# Protein abundance in human SK-MEL-239 BRAF V600E melanoma cells [1-260 of 4683]

SK-MEL-239 is a human melanoma cell line driven by the BRAF V600E mutation, which keeps the RAF-MEK-ERK signalling pathway constantly active. These are the parental cells, with an intact KSR1 gene. KSR1 is a scaffold protein that brings RAF, MEK and ERK together. Whole cells were lysed in urea and their proteins digested and measured by label-free mass spectrometry.

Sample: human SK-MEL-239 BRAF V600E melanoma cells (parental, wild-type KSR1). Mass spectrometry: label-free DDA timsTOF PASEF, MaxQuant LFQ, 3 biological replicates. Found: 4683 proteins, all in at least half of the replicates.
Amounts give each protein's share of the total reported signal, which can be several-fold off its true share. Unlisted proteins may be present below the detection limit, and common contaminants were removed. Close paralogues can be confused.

Rank	Gene	Protein	Share (ppm)
1	H2AC14/H2AC12/H2AJ/…	Histone H2A type 1-J	16000
2	VIM	Vimentin	14000
3	H2BC14/H2BC13/H2BC15/…	Histone H2B type 1-M	14000
4	GAPDH	Glyceraldehyde-3-phosphate dehydrogenase	12000
5	ACTB	Actin, cytoplasmic 1	12000
6	H3C15/H3C1/H3-3A/…	Histone H3.2	11000
7	NPM1	Nucleophosmin	11000
8	GSTP1	Glutathione S-transferase P	9700
9	LGALS1	Galectin-1	8800
10	ENO1	Alpha-enolase	8400
11	TUBA1B	Tubulin alpha-1B chain	8100
12	EEF1A1/EEF1A1P5	Elongation factor 1-alpha 1	8000
13	TUBB4B	Tubulin beta-4B chain	7700
14	PPIA	Peptidyl-prolyl cis-trans isomerase A	6300
15	H1-4/H1-3	Histone H1.4	5700
16	H4C1	Histone H4	5300
17	EEF2	Elongation factor 2	5300
18	LDHA	L-lactate dehydrogenase A chain	5000
19	PKM	Pyruvate kinase PKM	4600
20	MYL6	Myosin light polypeptide 6	4300
21	HSPA8	Heat shock cognate 71 kDa protein	4200
22	CTSD	Cathepsin D	4200
23	HNRNPA2B1	Heterogeneous nuclear ribonucleoproteins A2/B1	4200
24	HNRNPA1	Heterogeneous nuclear ribonucleoprotein A1	4100
25	PGK1	Phosphoglycerate kinase 1	4100
26	H1-2	Histone H1.2	4100
27	HSPD1	60 kDa heat shock protein, mitochondrial	3900
28	ATP5F1B	ATP synthase F(1) complex subunit beta, mitochondrial	3800
29	TPI1	Triosephosphate isomerase	3300
30	HSPB1	Heat shock protein beta-1	3300
31	HSP90AB1	Heat shock protein HSP 90-beta	3200
32	RAN	GTP-binding nuclear protein Ran	2900
33	TUBB	Tubulin beta chain	2900
34	ANXA5	Annexin A5	2800
35	YWHAZ	14-3-3 protein zeta/delta	2700
36	RPL22	Large ribosomal subunit protein eL22	2700
37	TKT	Transketolase	2600
38	ALDOA	Fructose-bisphosphate aldolase A	2600
39	GSN	Gelsolin	2600
40	RPSA	Small ribosomal subunit protein uS2	2600
41	RPL4	Large ribosomal subunit protein uL4	2500
42	PFN1	Profilin-1	2500
43	ANXA2/ANXA2P2	Annexin A2	2500
44	TXN	Thioredoxin	2500
45	ARHGDIA	Rho GDP-dissociation inhibitor 1	2500
46	RPL23	Large ribosomal subunit protein uL14	2400
47	NME2	Nucleoside diphosphate kinase B	2400
48	EEF1G	Elongation factor 1-gamma	2400
49	HMGB1	High mobility group protein B1	2300
50	VDAC1	Non-selective voltage-gated ion channel VDAC1	2300
51	PMEL	Melanocyte protein PMEL	2300
52	RPS18	Small ribosomal subunit protein uS13	2300
53	TMSB10	Thymosin beta-10	2300
54	RPL7A	Large ribosomal subunit protein eL8	2200
55	COG3	Conserved oligomeric Golgi complex subunit 3	2200
56	HSPA5	Endoplasmic reticulum chaperone BiP	2200
57	RPLP2	Large ribosomal subunit protein P2	2200
58	MIF	Macrophage migration inhibitory factor	2200
59	HNRNPU	Heterogeneous nuclear ribonucleoprotein U	2200
60	HSP90AA1	Heat shock protein HSP 90-alpha	2200
61	TCP1	T-complex protein 1 subunit alpha	2200
62	H1-5	Histone H1.5	2100
63	YWHAE	14-3-3 protein epsilon	2100
64	TUBB2B	Tubulin beta-2B chain	2100
65	LDHB	L-lactate dehydrogenase B chain	2100
66	EIF4A3	Eukaryotic initiation factor 4A-III	2000
67	CANX	Calnexin	2000
68	RPLP1	Large ribosomal subunit protein P1	2000
69	RPL7	Large ribosomal subunit protein uL30	2000
70	MSN	Moesin	2000
71	PGAM1	Phosphoglycerate mutase 1	1900
72	RPS10	Small ribosomal subunit protein eS10	1900
73	TUBB8	Tubulin beta-8 chain	1900
74	RFC2	Replication factor C subunit 2	1900
75	TPM3	Tropomyosin alpha-3 chain	1900
76	ATP5F1A	ATP synthase F(1) complex subunit alpha, mitochondrial	1800
77	TMSB4X	Thymosin beta-4	1800
78	MYH9	Myosin-9	1800
79	GPI	Glucose-6-phosphate isomerase	1700
80	ACTN4	Alpha-actinin-4	1700
81	LMNA	Prelamin-A/C	1700
82	HSPE1	10 kDa heat shock protein, mitochondrial	1700
83	YBX1	Y-box-binding protein 1	1700
84	NONO	Non-POU domain-containing octamer-binding protein	1700
85	RPS7	Small ribosomal subunit protein eS7	1700
86	STIP1	Stress-induced-phosphoprotein 1	1600
87	HSPA6/HSPA7	Heat shock 70 kDa protein 6	1600
88	PRDX1	Peroxiredoxin-1	1600
89	TPT1	Translationally-controlled tumor protein	1600
90	HSP90AB2P	Putative heat shock protein HSP 90-beta 2	1600
91	CCT6A	T-complex protein 1 subunit zeta	1600
92	SLC3A2	Amino acid transporter heavy chain SLC3A2	1600
93	H2BC21/H2BC3/H2BC17/…	Histone H2B type 2-E	1600
94	ANP32B	Acidic leucine-rich nuclear phosphoprotein 32 family member B	1500
95	CFL1	Cofilin-1	1500
96	CALR	Calreticulin	1500
97	PEBP1	Phosphatidylethanolamine-binding protein 1	1500
98	GDI2	Rab GDP dissociation inhibitor beta	1500
99	EIF4A1	Eukaryotic initiation factor 4A-I	1500
100	MDH2	Malate dehydrogenase, mitochondrial	1500
101	RPS8	Small ribosomal subunit protein eS8	1500
102	RCOR1	REST corepressor 1	1500
103	RPS17	Small ribosomal subunit protein eS17	1500
104	RPL11	Large ribosomal subunit protein uL5	1400
105	RPL15	Large ribosomal subunit protein eL15	1400
106	PRDX5	Peroxiredoxin-5, mitochondrial	1400
107	AKAP9	A-kinase anchor protein 9	1400
108	GSTO1	Glutathione S-transferase omega-1	1400
109	RPL27A	Large ribosomal subunit protein uL15	1400
110	YWHAB	14-3-3 protein beta/alpha	1400
111	HNRNPA3	Heterogeneous nuclear ribonucleoprotein A3	1400
112	RPL26	Large ribosomal subunit protein uL24	1400
113	AHNAK	Neuroblast differentiation-associated protein AHNAK	1300
114	RPS6	Small ribosomal subunit protein eS6	1300
115	CALM3/CALM2/CALM1	Calmodulin-3	1300
116	RPS29	Small ribosomal subunit protein uS14	1300
117	PCBP2	Poly(rC)-binding protein 2	1300
118	HINT1	Adenosine 5'-monophosphoramidase HINT1	1300
119	RPL8	Large ribosomal subunit protein uL2	1300
120	CRYAB	Alpha-crystallin B chain	1300
121	CLIC1	Chloride intracellular channel protein 1	1300
122	PCNA	Proliferating cell nuclear antigen	1300
123	NQO1	NAD(P)H dehydrogenase [quinone] 1	1300
124	RPL21	Large ribosomal subunit protein eL21	1200
125	HNRNPK	Heterogeneous nuclear ribonucleoprotein K	1200
126	RPS11	Small ribosomal subunit protein uS17	1200
127	RPL32	Large ribosomal subunit protein eL32	1200
128	RACK1	Small ribosomal subunit protein RACK1	1200
129	CCT3	T-complex protein 1 subunit gamma	1200
130	HNRNPM	Heterogeneous nuclear ribonucleoprotein M	1200
131	HNRNPL	Heterogeneous nuclear ribonucleoprotein L	1200
132	RPS3A	Small ribosomal subunit protein eS1	1200
133	POLR1A	DNA-directed RNA polymerase I subunit RPA1	1200
134	LMNB1	Lamin-B1	1200
135	RPL9	Large ribosomal subunit protein uL6	1200
136	TBCA	Tubulin-specific chaperone A	1200
137	CTTN	Src substrate cortactin	1200
138	PDIA3	Protein disulfide-isomerase A3	1200
139	SERBP1	SERPINE1 mRNA-binding protein 1	1200
140	HSP90B1	Endoplasmin	1200
141	VCP	Transitional endoplasmic reticulum ATPase	1200
142	RPL18	Large ribosomal subunit protein eL18	1200
143	TAGLN2	Transgelin-2	1100
144	MT2A/MT1G	Metallothionein-2	1100
145	HSPA9	Stress-70 protein, mitochondrial	1100
146	S100A10	Protein S100-A10	1100
147	HNRNPH1	Heterogeneous nuclear ribonucleoprotein H	1100
148	GANAB	Neutral alpha-glucosidase AB	1100
149	CCT2	T-complex protein 1 subunit beta	1100
150	PCBP1	Poly(rC)-binding protein 1	1100
151	HNRNPC	Heterogeneous nuclear ribonucleoproteins C1/C2	1100
152	H2AC6/H2AC25/H2AC4	Histone H2A type 1-C	1100
153	PARK7	Parkinson disease protein 7	1100
154	ACTN1	Alpha-actinin-1	1100
155	RPS19	Small ribosomal subunit protein eS19	1100
156	G3BP1	Ras GTPase-activating protein-binding protein 1	1100
157	RPL38	Large ribosomal subunit protein eL38	1100
158	PYGB	Glycogen phosphorylase, brain form	1000
159	RPL30	Large ribosomal subunit protein eL30	1000
160	CACYBP	Calcyclin-binding protein	1000
161	SLC25A3	Solute carrier family 25 member 3	1000
162	CAPG	Macrophage-capping protein	1000
163	FEN1	Flap endonuclease 1	1000
164	NANS	N-acetylneuraminate-9-phosphate synthase	1000
165	RPS4X	Small ribosomal subunit protein eS4, X isoform	1000
166	EEF1D	Elongation factor 1-delta	1000
167	P4HB	Protein disulfide-isomerase	1000
168	SRSF3	Serine/arginine-rich splicing factor 3	1000
169	EIF5A/EIF5AL1	Eukaryotic translation initiation factor 5A-1	1000
170	RPS27	Small ribosomal subunit protein eS27	1000
171	RPL3	Large ribosomal subunit protein uL3	1000
172	ATL2	Atlastin-2	990
173	RPL10	Large ribosomal subunit protein uL16	990
174	RHOA	Transforming protein RhoA	990
175	MATR3	Matrin-3	990
176	CLTC	Clathrin heavy chain 1	990
177	RPLP0/RPLP0P6	Large ribosomal subunit protein uL10	980
178	NAP1L1	Nucleosome assembly protein 1-like 1	970
179	USP10	Ubiquitin carboxyl-terminal hydrolase 10	970
180	CAP1	Adenylyl cyclase-associated protein 1	950
181	HSPA1A/HSPA1B	Heat shock 70 kDa protein 1A	940
182	ATOX1	Copper transport protein ATOX1	930
183	PTBP1	Polypyrimidine tract-binding protein 1	930
184	RPS13	Small ribosomal subunit protein uS15	920
185	RPS5	Small ribosomal subunit protein uS7	920
186	HNRNPF	Heterogeneous nuclear ribonucleoprotein F	910
187	RPL23A	Large ribosomal subunit protein uL23	910
188	FASN	Fatty acid synthase	900
189	UBA1	Ubiquitin-like modifier-activating enzyme 1	900
190	CYB5R3	NADH-cytochrome b5 reductase 3	900
191	MDH1	Malate dehydrogenase, cytoplasmic	900
192	PPIB	Peptidyl-prolyl cis-trans isomerase B	890
193	VDAC2	Non-selective voltage-gated ion channel VDAC2	890
194	ATP5PD	ATP synthase peripheral stalk subunit d, mitochondrial	880
195	RPS15	Small ribosomal subunit protein uS19	880
196	CCT5	T-complex protein 1 subunit epsilon	880
197	RPL17	Large ribosomal subunit protein uL22	880
198	EIF1	Eukaryotic translation initiation factor 1	870
199	SFPQ	Splicing factor, proline- and glutamine-rich	870
200	RPL18A	Large ribosomal subunit protein eL20	870
201	HNRNPD	Heterogeneous nuclear ribonucleoprotein D0	870
202	RPL5	Large ribosomal subunit protein uL18	860
203	LGALS3	Galectin-3	860
204	DYNC1H1	Cytoplasmic dynein 1 heavy chain 1	860
205	SH3PXD2B	SH3 and PX domain-containing protein 2B	860
206	FLNA	Filamin-A	860
207	S100A11	Protein S100-A11	860
208	COX5A	Cytochrome c oxidase subunit 5A, mitochondrial	850
209	ERH	Enhancer of rudimentary homolog	850
210	PARP1	Poly [ADP-ribose] polymerase 1	840
211	RPL29	Large ribosomal subunit protein eL29	840
212	RPS3	Small ribosomal subunit protein uS3	840
213	RPL6	Large ribosomal subunit protein eL6	830
214	NUDC	Nuclear migration protein nudC	830
215	LRRC59	Leucine-rich repeat-containing protein 59	830
216	RPL13	Large ribosomal subunit protein eL13	820
217	ANP32A	Acidic leucine-rich nuclear phosphoprotein 32 family member A	810
218	RPS2	Small ribosomal subunit protein uS5	810
219	ATP1B3	Sodium/potassium-transporting ATPase subunit beta-3	810
220	RPL14	Large ribosomal subunit protein eL14	800
221	RPS16	Small ribosomal subunit protein uS9	800
222	SRSF2	Serine/arginine-rich splicing factor 2	800
223	C1QBP	Complement component 1 Q subcomponent-binding protein, mitochondrial	800
224	FABP5	Fatty acid-binding protein 5	800
225	SOD1	Superoxide dismutase [Cu-Zn]	800
226	ILF3	Interleukin enhancer-binding factor 3	790
227	FKBP1A	Peptidyl-prolyl cis-trans isomerase FKBP1A	790
228	ABRACL	Costars family protein ABRACL	790
229	NCL	Nucleolin	780
230	TUBB3	Tubulin beta-3 chain	780
231	DNAJC2	DnaJ homolog subfamily C member 2	780
232	PRKCSH	Glucosidase 2 subunit beta	780
233	IMMT	MICOS complex subunit MIC60	780
234	KHDRBS1	KH domain-containing, RNA-binding, signal transduction-associated protein 1	770
235	KPNA2	Importin subunit alpha-1	770
236	SNCA	Alpha-synuclein	770
237	BTF3	Transcription factor BTF3	770
238	SNRPD2	Small nuclear ribonucleoprotein Sm D2	770
239	RPL27	Large ribosomal subunit protein eL27	760
240	CORO1B	Coronin-1B	760
241	ACTR3	Actin-related protein 3	760
242	RPS21	Small ribosomal subunit protein eS21	760
243	PC	Pyruvate carboxylase, mitochondrial	760
244	SSB	Lupus La protein	750
245	RPL19	Large ribosomal subunit protein eL19	750
246	SNRPD3	Small nuclear ribonucleoprotein Sm D3	750
247	RPS27A/UBA52/UBB/…	Ubiquitin-ribosomal protein eS31 fusion protein	750
248	PA2G4	Proliferation-associated protein 2G4	740
249	CCT4	T-complex protein 1 subunit delta	740
250	PCMT1	Protein-L-isoaspartate(D-aspartate) O-methyltransferase	730
251	NASP	Nuclear autoantigenic sperm protein	730
252	NAMPT	Nicotinamide phosphoribosyltransferase	720
253	CALU	Calumenin	720
254	TUBA1C	Tubulin alpha-1C chain	710
255	ANXA6	Annexin A6	710
256	PUF60	Poly(U)-binding-splicing factor PUF60	700
257	YWHAQ	14-3-3 protein theta	700
258	MAPRE1	Microtubule-associated protein RP/EB family member 1	700
259	PRDX6	Peroxiredoxin-6	690
260	SUB1	Activated RNA polymerase II transcriptional coactivator p15	690

Histones, vimentin, glycolytic enzymes such as GAPDH, enolase, LDHA and pyruvate kinase, and cytoskeletal proteins lead the list, as expected for a proliferating mesenchymal-like tumour line. Galectin-1 and glutathione S-transferase P, both typically abundant in melanoma cells, also rank near the top. Values are each protein's share of the total measured signal, not absolute amounts.